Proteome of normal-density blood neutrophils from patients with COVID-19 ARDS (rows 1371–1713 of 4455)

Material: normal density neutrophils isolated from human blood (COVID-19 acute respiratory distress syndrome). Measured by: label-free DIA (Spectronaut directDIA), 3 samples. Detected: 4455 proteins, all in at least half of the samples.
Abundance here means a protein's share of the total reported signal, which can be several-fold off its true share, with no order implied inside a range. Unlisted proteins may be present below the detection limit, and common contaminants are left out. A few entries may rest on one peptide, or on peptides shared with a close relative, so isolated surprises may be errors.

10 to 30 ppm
Gene	Protein id	Name
ABHD16A	O95870	Phosphatidylserine lipase ABHD16A
ACAT2	Q9BWD1	Acetyl-CoA acetyltransferase, cytosolic
ACSL4	O60488	Long-chain-fatty-acid--CoA ligase 4
ADA2	Q9NZK5	Adenosine deaminase 2
ADGRE2	Q9UHX3	Adhesion G protein-coupled receptor E2
ADK	P55263	Adenosine kinase
AGA	P20933	N(4)-(beta-N-acetylglucosaminyl)-L-asparaginase
AGFG1	P52594	Arf-GAP domain and FG repeat-containing protein 1
AHSA1	O95433	Activator of 90 kDa heat shock protein ATPase homolog 1
AIP	O00170	AH receptor-interacting protein
AK3	Q9UIJ7	GTP:AMP phosphotransferase AK3, mitochondrial
AKAP13	Q12802	A-kinase anchor protein 13
ANKRD13A	Q8IZ07	Ankyrin repeat domain-containing protein 13A
ANKRD22	Q5VYY1	Ankyrin repeat domain-containing protein 22
AP1G2	O75843	AP-1 complex subunit gamma-like 2
AP1S2	P56377	AP-1 complex subunit sigma-2
ARF5	P84085	ADP-ribosylation factor 5
ARFGEF1	Q9Y6D6	Brefeldin A-inhibited guanine nucleotide-exchange protein 1
ARHGAP30	Q7Z6I6	Rho GTPase-activating protein 30
ARSB	P15848	Arylsulfatase B
ASL	P04424	Argininosuccinate lyase
ATP13A1	Q9HD20	Endoplasmic reticulum transmembrane helix translocase
ATP2B4	P23634	Plasma membrane calcium-transporting ATPase 4
ATP5ME	P56385	ATP synthase F(0) complex subunit e, mitochondrial
ATP6AP1	Q15904	V-type proton ATPase subunit S1
BACC1	Q8IXM2	BPTF-associated chromatin complex component 1
BAZ1B	Q9UIG0	Tyrosine-protein kinase BAZ1B
BDH1	Q02338	D-beta-hydroxybutyrate dehydrogenase, mitochondrial
BDH2	Q9BUT1	Dehydrogenase/reductase SDR family member 6
BLMH	Q13867	Bleomycin hydrolase
BMX	P51813	Cytoplasmic tyrosine-protein kinase BMX
BZW1	Q7L1Q6	eIF5-mimic protein 2
C11orf54	Q9H0W9	Ester hydrolase C11orf54
C1QBP	Q07021	Complement component 1 Q subcomponent-binding protein, mitochondrial
CAMK2G	Q13555	Calcium/calmodulin-dependent protein kinase type II subunit gamma
CAPN2	P17655	Calpain-2 catalytic subunit
CASP3	P42574	Caspase-3
CASP4	P49662	Caspase-4
CBFB	Q13951	Core-binding factor subunit beta
CEMIP2	Q9UHN6	Cell surface hyaluronidase CEMIP2
CERT1	Q9Y5P4	Ceramide transfer protein
CHD4	Q14839	Chromodomain-helicase-DNA-binding protein 4
CHMP1B	Q7LBR1	Charged multivesicular body protein 1b
CHORDC1	Q9UHD1	Cysteine and histidine-rich domain-containing protein 1
CISD2	Q8N5K1	CDGSH iron-sulfur domain-containing protein 2
CLTB	P09497	Clathrin light chain B
CNIH4	Q9P003	Protein cornichon homolog 4
COLGALT1	Q8NBJ5	Procollagen galactosyltransferase 1
COPE	O14579	Coatomer subunit epsilon
CORO1B	Q9BR76	Coronin-1B
CPT2	P23786	Carnitine O-palmitoyltransferase 2, mitochondrial
CREG1	O75629	Protein CREG1
CRISPLD2	Q9H0B8	Cysteine-rich secretory protein LCCL domain-containing 2
CSNK2A1	P68400	Casein kinase II subunit alpha
CSRP1	P21291	Cysteine and glycine-rich protein 1
CTPS1	P17812	CTP synthase 1
CXCR2	P25025	C-X-C chemokine receptor type 2
CYB5B	O43169	Cytochrome b5 type B
CYCS	P99999	Cytochrome c
CYTH1	Q15438	Cytohesin-1
DAGLB	Q8NCG7	Diacylglycerol lipase-beta
DBI	P07108	Acyl-CoA-binding protein
DCTN4	Q9UJW0	Dynactin subunit 4
DDX5	P17844	Probable ATP-dependent RNA helicase DDX5
DDX60	Q8IY21	Probable ATP-dependent RNA helicase DDX60
DEGS1	O15121	Sphingolipid delta(4)-desaturase DES1
DENR	O43583	Density-regulated protein
DERA	Q9Y315	Deoxyribose-phosphate aldolase
DKC1	O60832	H/ACA ribonucleoprotein complex subunit DKC1
DNAJA1	P31689	DnaJ homolog subfamily A member 1
DNAJA2	O60884	DnaJ homolog subfamily A member 2
DNAJC5	Q9H3Z4	DnaJ homolog subfamily C member 5
DNAJC8	O75937	DnaJ homolog subfamily C member 8
DNAJC9	Q8WXX5	DnaJ homolog subfamily C member 9
DOCK5	Q9H7D0	Dedicator of cytokinesis protein 5
DOP1B	Q9Y3R5	Protein DOP1B
ECI1	P42126	Enoyl-CoA delta isomerase 1, mitochondrial
ECPAS	Q5VYK3	Proteasome adapter and scaffold protein ECM29
EIF2S2	P20042	Eukaryotic translation initiation factor 2 subunit 2
EIF3D	O15371	Eukaryotic translation initiation factor 3 subunit D
EIF3E	P60228	Eukaryotic translation initiation factor 3 subunit E
EIF3I	Q13347	Eukaryotic translation initiation factor 3 subunit I
EIF3M	Q7L2H7	Eukaryotic translation initiation factor 3 subunit M
EIF4A2	Q14240	Eukaryotic initiation factor 4A-II
EIF4B	P23588	Eukaryotic translation initiation factor 4B
EIF4H	Q15056	Eukaryotic translation initiation factor 4H
ELMO2	Q96JJ3	Engulfment and cell motility protein 2
EMB	Q6PCB8	Embigin
ENPP4	Q9Y6X5	Bis(5'-adenosyl)-triphosphatase ENPP4
ENSA	O43768	Alpha-endosulfine
EPS15	P42566	Epidermal growth factor receptor substrate 15
ERH	P84090	Enhancer of rudimentary homolog
ETF1	P62495	Eukaryotic peptide chain release factor subunit 1
EXOC4	Q96A65	Exocyst complex component 4
FAM120A	Q9NZB2	Constitutive coactivator of PPAR-gamma-like protein 1
FARSB	Q9NSD9	Phenylalanine--tRNA ligase beta subunit
FBP1	P09467	Fructose-1,6-bisphosphatase 1
FHIP2A	Q5W0V3	FHF complex subunit HOOK interacting protein 2A
FNBP1	Q96RU3	Formin-binding protein 1
GAA	P10253	Lysosomal alpha-glucosidase
GALK1	P51570	Galactokinase
GAPVD1	Q14C86	GTPase-activating protein and VPS9 domain-containing protein 1
GATD3	P0DPI2	Glutamine amidotransferase-like class 1 domain-containing protein 3, mitochondrial
GBA1	P04062	Lysosomal acid glucosylceramidase
GCLM	P48507	Glutamate--cysteine ligase regulatory subunit
GFUS	Q13630	GDP-L-fucose synthase
GGCT	O75223	Gamma-glutamylcyclotransferase
GM2A	P17900	Ganglioside GM2 activator
GMPPA	Q96IJ6	Mannose-1-phosphate guanylyltransferase regulatory subunit alpha
GRIPAP1	Q4V328	GRIP1-associated protein 1
GSDMD	P57764	Gasdermin-D
GSPT1	P15170	Eukaryotic peptide chain release factor GTP-binding subunit ERF3A
HBA1	P69905	Hemoglobin subunit alpha
HBB	P68871	Hemoglobin subunit beta
HEBP1	Q9NRV9	Heme-binding protein 1
HGS	O14964	Hepatocyte growth factor-regulated tyrosine kinase substrate
HIDE1	A8MVS5	Protein HIDE1
HLA-E	P13747	HLA class I histocompatibility antigen, alpha chain E
HLA-H	P01893	Putative HLA class I histocompatibility antigen, alpha chain H
HNRNPLL	Q8WVV9	Heterogeneous nuclear ribonucleoprotein L-like
HSDL2	Q6YN16	Hydroxysteroid dehydrogenase-like protein 2
HUWE1	Q7Z6Z7	E3 ubiquitin-protein ligase HUWE1
IARS2	Q9NSE4	Isoleucine--tRNA ligase, mitochondrial
IFIT5	Q13325	Interferon-induced protein with tetratricopeptide repeats 5
IGHA1	P01876	Immunoglobulin heavy constant alpha 1
IGHG2	P01859	Immunoglobulin heavy constant gamma 2
IGKC	P01834	Immunoglobulin kappa constant
IGLC2/IGLC3	P0DOY2	Immunoglobulin lambda constant 2
IL18	Q14116	Interleukin-18
IRAK3	Q9Y616	Interleukin-1 receptor-associated kinase 3
IST1	P53990	IST1 homolog
IVD	P26440	Isovaleryl-CoA dehydrogenase, mitochondrial
KBTBD11	O94819	Kelch repeat and BTB domain-containing protein 11
LAMTOR2	Q9Y2Q5	Ragulator complex protein LAMTOR2
LILRA6	Q6PI73	Leukocyte immunoglobulin-like receptor subfamily A member 6
LITAF	Q99732	Lipopolysaccharide-induced tumor necrosis factor-alpha factor
LNPEP	Q9UIQ6	Leucyl-cystinyl aminopeptidase
LNPK	Q9C0E8	Endoplasmic reticulum junction formation protein lunapark
LPGAT1	Q92604	Acyl-CoA:lysophosphatidylglycerol acyltransferase 1
LRRC47	Q8N1G4	Leucine-rich repeat-containing protein 47
LSM4	Q9Y4Z0	U6 snRNA-associated Sm-like protein LSm4
LSM6	P62312	U6 snRNA-associated Sm-like protein LSm6
LUC7L2	Q9Y383	Putative RNA-binding protein Luc7-like 2
MAGT1	Q9H0U3	Dolichyl-diphosphooligosaccharide--protein glycosyltransferase subunit MAGT1
MARK2	Q7KZI7	Serine/threonine-protein kinase MARK2
MAT2B	Q9NZL9	Methionine adenosyltransferase 2 subunit beta
MBNL1	Q9NR56	Muscleblind-like protein 1
MCTS1	Q9ULC4	Malignant T-cell-amplified sequence 1
MEFV	O15553	Pyrin
MICU2	Q8IYU8	Calcium uptake protein 2, mitochondrial
MINDY1	Q8N5J2	Ubiquitin carboxyl-terminal hydrolase MINDY-1
MLKL	Q8NB16	Mixed lineage kinase domain-like protein
MME	P08473	Neprilysin
MOB1B/MOB1A	Q7L9L4	MOB kinase activator 1B
MPDU1	O75352	Mannose-P-dolichol utilization defect 1 protein
MPST	P25325	3-mercaptopyruvate sulfurtransferase
MSRA	Q9UJ68	Mitochondrial peptide methionine sulfoxide reductase
MTARC1	Q5VT66	Mitochondrial amidoxime-reducing component 1
MTDH	Q86UE4	Protein LYRIC
MYO5A	Q9Y4I1	Unconventional myosin-Va
NAP1L1	P55209	Nucleosome assembly protein 1-like 1
NAP1L4	Q99733	Nucleosome assembly protein 1-like 4
NAPG	Q99747	Gamma-soluble NSF attachment protein
NCLN	Q969V3	BOS complex subunit NCLN
NDUFA9	Q16795	NADH dehydrogenase [ubiquinone] 1 alpha subcomplex subunit 9, mitochondrial
NDUFS1	P28331	NADH-ubiquinone oxidoreductase 75 kDa subunit, mitochondrial
NEDD8	Q15843	Ubiquitin-like protein NEDD8
NEK9	Q8TD19	Serine/threonine-protein kinase Nek9
NIT1	Q86X76	Deaminated glutathione amidase
NMT1	P30419	Glycylpeptide N-tetradecanoyltransferase 1
NOMO3/NOMO2	P69849	BOS complex subunit NOMO3
NUCB1	Q02818	Nucleobindin-1
NUDT5	Q9UKK9	ADP-sugar pyrophosphatase
NUMB	P49757	Protein numb homolog
NUP107	P57740	Nuclear pore complex protein Nup107
NUP155	O75694	Nuclear pore complex protein Nup155
NUP160	Q12769	Nuclear pore complex protein Nup160
NUP214	P35658	Nuclear pore complex protein Nup214
NUP50	Q9UKX7	Nuclear pore complex protein Nup50
NUP98	P52948	Nuclear pore complex protein Nup98-Nup96
OGA	O60502	Protein O-GlcNAcase
OSBP	P22059	Oxysterol-binding protein 1
OSBPL2	Q9H1P3	Oxysterol-binding protein-related protein 2
OSCAR	Q8IYS5	Osteoclast-associated immunoglobulin-like receptor
PARP10	Q53GL7	Protein mono-ADP-ribosyltransferase PARP10
PARP12	Q9H0J9	Protein mono-ADP-ribosyltransferase PARP12
PARP4	Q9UKK3	Protein mono-ADP-ribosyltransferase PARP4
PDCD6	O75340	Programmed cell death protein 6
PDHA1	P08559	Pyruvate dehydrogenase E1 component subunit alpha, somatic form, mitochondrial
PDHB	P11177	Pyruvate dehydrogenase E1 component subunit beta, mitochondrial
PDLIM5	Q96HC4	PDZ and LIM domain protein 5
PEAK3	Q6ZS72	Protein PEAK3
PECAM1	P16284	Platelet endothelial cell adhesion molecule
PHKA2	P46019	Phosphorylase b kinase regulatory subunit alpha, liver isoform
PHPT1	Q9NRX4	14 kDa phosphohistidine phosphatase
PIP4K2A	P48426	Phosphatidylinositol 5-phosphate 4-kinase type-2 alpha
PITPNB	P48739	Phosphatidylinositol transfer protein beta isoform
PLA2G4A	P47712	Cytosolic phospholipase A2
PLAUR	Q03405	Urokinase plasminogen activator surface receptor
PLD1	Q13393	Phospholipase D1
PLPBP	O94903	Pyridoxal phosphate homeostasis protein
PLXNC1	O60486	Plexin-C1
POTEI	P0CG38	POTE ankyrin domain family member I
PPIL1	Q9Y3C6	Peptidyl-prolyl cis-trans isomerase-like 1
PPIP5K2	O43314	Inositol hexakisphosphate and diphosphoinositol-pentakisphosphate kinase 2
PPP1R3D	O95685	Protein phosphatase 1 regulatory subunit 3D
PPP2R2A	P63151	Serine/threonine-protein phosphatase 2A 55 kDa regulatory subunit B alpha isoform
PPP2R5A	Q15172	Serine/threonine-protein phosphatase 2A 56 kDa regulatory subunit alpha isoform
PPP6C	O00743	Serine/threonine-protein phosphatase 6 catalytic subunit
PPP6R1	Q9UPN7	Serine/threonine-protein phosphatase 6 regulatory subunit 1
PREB	Q9HCU5	Guanine nucleotide-exchange factor SEC12
PRPSAP1	Q14558	Phosphoribosyl pyrophosphate synthase-associated protein 1
PSAT1	Q9Y617	Phosphoserine aminotransferase
PSMB10	P40306	Proteasome subunit beta type-10
PSMD14	O00487	26S proteasome non-ATPase regulatory subunit 14
PSMD4	P55036	26S proteasome non-ATPase regulatory subunit 4
PSMD7	P51665	26S proteasome non-ATPase regulatory subunit 7
PSMD9	O00233	26S proteasome non-ATPase regulatory subunit 9
PTBP3	O95758	Polypyrimidine tract-binding protein 3
PTPA	Q15257	Serine/threonine-protein phosphatase 2A activator
PTTG1IP	P53801	Pituitary tumor-transforming gene 1 protein-interacting protein
PUF60	Q9UHX1	Poly(U)-binding-splicing factor PUF60
QARS1	P47897	Glutamine--tRNA ligase
RAB29	O14966	Ras-related protein Rab-7L1
RAB33B	Q9H082	Ras-related protein Rab-33B
RAB35	Q15286	Ras-related protein Rab-35
RAB3GAP2	Q9H2M9	Rab3 GTPase-activating protein non-catalytic subunit
RAB4B	P61018	Ras-related protein Rab-4B
RAB5A	P20339	Ras-related protein Rab-5A
RAP2B	P61225	Ras-related protein Rap-2b
RBM25	P49756	RNA-binding protein 25
RBM39	Q14498	RNA-binding protein 39
RCC1	P18754	Regulator of chromosome condensation
RER1	O15258	Protein RER1
RFLNB	Q8N5W9	Refilin-B
RO60	P10155	RNA-binding protein RO60
RPE	Q96AT9	Ribulose-phosphate 3-epimerase
RPL13	P26373	Large ribosomal subunit protein eL13
RPL15	P61313	Large ribosomal subunit protein eL15
RPL18A	Q02543	Large ribosomal subunit protein eL20
RPL21	P46778	Large ribosomal subunit protein eL21
RPL24	P83731	Large ribosomal subunit protein eL24
RPL28	P46779	Large ribosomal subunit protein eL28
RPL31	P62899	Large ribosomal subunit protein eL31
RPL35	P42766	Large ribosomal subunit protein uL29
RPL35A	P18077	Large ribosomal subunit protein eL33
RPL38	P63173	Large ribosomal subunit protein eL38
RPLP2	P05387	Large ribosomal subunit protein P2
RPS17	P08708	Small ribosomal subunit protein eS17
RPS21	P63220	Small ribosomal subunit protein eS21
RRAGA	Q7L523	Ras-related GTP-binding protein A
RRAGC	Q9HB90	Ras-related GTP-binding protein C
RSAD2	Q8WXG1	S-adenosylmethionine-dependent nucleotide dehydratase RSAD2
RTRAF	Q9Y224	RNA transcription, translation and transport factor protein
RUFY1	Q96T51	RUN and FYVE domain-containing protein 1
SAFB2	Q14151	Scaffold attachment factor B2
SAMD9	Q5K651	Sterile alpha motif domain-containing protein 9
SAMD9L	Q8IVG5	Sterile alpha motif domain-containing protein 9-like
SAMSN1	Q9NSI8	SAM domain-containing protein SAMSN-1
SART3	Q15020	Spliceosome associated factor 3, U4/U6 recycling protein
SCFD1	Q8WVM8	Sec1 family domain-containing protein 1
SEC13	P55735	Protein SEC13 homolog
SEC16A	O15027	Protein transport protein Sec16A
SELL	P14151	L-selectin
SEPHS1	P49903	Selenide, water dikinase 1
SEPTIN2	Q15019	Septin-2
SEPTIN5	Q99719	Septin-5
SERBP1	Q8NC51	SERPINE1 mRNA-binding protein 1
SF3A3	Q12874	Splicing factor 3A subunit 3
SH3GL1	Q99961	Endophilin-A2
SH3GLB1	Q9Y371	Endophilin-B1
SH3GLB2	Q9NR46	Endophilin-B2
SLC15A4	Q8N697	Solute carrier family 15 member 4
SLC25A20	O43772	Mitochondrial carnitine/acylcarnitine carrier protein
SLTM	Q9NWH9	SAFB-like transcription modulator
SMC4	Q9NTJ3	Structural maintenance of chromosomes protein 4
SMU1	Q2TAY7	WD40 repeat-containing protein SMU1
SNX18	Q96RF0	Sorting nexin-18
SNX6	Q9UNH7	Sorting nexin-6
SPI1	P17947	Transcription factor PU.1
SRI	P30626	Sorcin
SRP72	O76094	Signal recognition particle subunit SRP72
SRPRA	P08240	Signal recognition particle receptor subunit alpha
SSBP1	Q04837	Single-stranded DNA-binding protein, mitochondrial
SSR1	P43307	Translocon-associated protein subunit alpha
SSR4	P51571	Translocon-associated protein subunit delta
SSRP1	Q08945	FACT complex subunit SSRP1
STAT2	P52630	Signal transducer and activator of transcription 2
STAT6	P42226	Signal transducer and activator of transcription 6
STX11	O75558	Syntaxin-11
SULT1B1	O43704	Sulfotransferase 1B1
SUPT16H	Q9Y5B9	FACT complex subunit SPT16
TAOK3	Q9H2K8	Serine/threonine-protein kinase TAO3
TAPBPL	Q9BX59	Tapasin-related protein
TBC1D5	Q92609	TBC1 domain family member 5
TBK1	Q9UHD2	Serine/threonine-protein kinase TBK1
TCERG1	O14776	Transcription elongation regulator 1
TECR	Q9NZ01	Very-long-chain enoyl-CoA reductase
TF	P02787	Serotransferrin
TFAM	Q00059	Transcription factor A, mitochondrial
TGFB1	P01137	Transforming growth factor beta-1 proprotein
THYN1	Q9P016	Thymocyte nuclear protein 1
TMA7	Q9Y2S6	Translation machinery-associated protein 7
TMED7	Q9Y3B3	Transmembrane emp24 domain-containing protein 7
TMEM205	Q6UW68	Transmembrane protein 205
TMEM63A	O94886	Mechanosensitive cation channel TMEM63A
TMOD4	Q9NZQ9	Tropomodulin-4
TMT1A	Q9H8H3	Thiol S-methyltransferase TMT1A
TNFAIP8L2	Q6P589	Tumor necrosis factor alpha-induced protein 8-like protein 2
TOP2A	P11388	DNA topoisomerase 2-alpha
TOR4A	Q9NXH8	Torsin-4A
TPT1	P13693	Translationally-controlled tumor protein
TRIM28	Q13263	Transcription intermediary factor 1-beta
TRIP12	Q14669	E3 ubiquitin-protein ligase TRIP12
TSNAX	Q99598	Translin-associated protein X
TUBB8B	A6NNZ2	Tubulin beta 8B
TUBG1	P23258	Tubulin gamma-1 chain
TXNIP	Q9H3M7	Thioredoxin-interacting protein
TXNL1	O43396	Thioredoxin-like protein 1
UBE2M	P61081	NEDD8-conjugating enzyme Ubc12
UBQLN1	Q9UMX0	Ubiquilin-1
UFC1	Q9Y3C8	Ubiquitin-fold modifier-conjugating enzyme 1
UFL1	O94874	E3 UFM1-protein ligase 1
UNC45A	Q9H3U1	Protein unc-45 homolog A
UPF1	Q92900	Regulator of nonsense transcripts 1
UPP1	Q16831	Uridine phosphorylase 1
UQCRB	P14927	Cytochrome b-c1 complex subunit 7
UQCRFS1	P47985	Cytochrome b-c1 complex subunit Rieske, mitochondrial
USP9Y	O00507	Ubiquitin carboxyl-terminal hydrolase 9Y
VAV3	Q9UKW4	Guanine nucleotide exchange factor VAV3
VPS16	Q9H269	Vacuolar protein sorting-associated protein 16 homolog
VPS18	Q9P253	Vacuolar protein sorting-associated protein 18 homolog
VPS26B	Q4G0F5	Vacuolar protein sorting-associated protein 26B
VPS33A	Q96AX1	Vacuolar protein sorting-associated protein 33A
VPS35L	Q7Z3J2	VPS35 endosomal protein-sorting factor-like
VPS52	Q8N1B4	Vacuolar protein sorting-associated protein 52 homolog
WASHC2C	Q9Y4E1	WASH complex subunit 2C
WASHC4	Q2M389	WASH complex subunit 4
WBP2	Q969T9	WW domain-binding protein 2
XPO7	Q9UIA9	Exportin-7
XPOT	O43592	Exportin-T
XRN2	Q9H0D6	5'-3' exoribonuclease 2
YKT6	O15498	Synaptobrevin homolog YKT6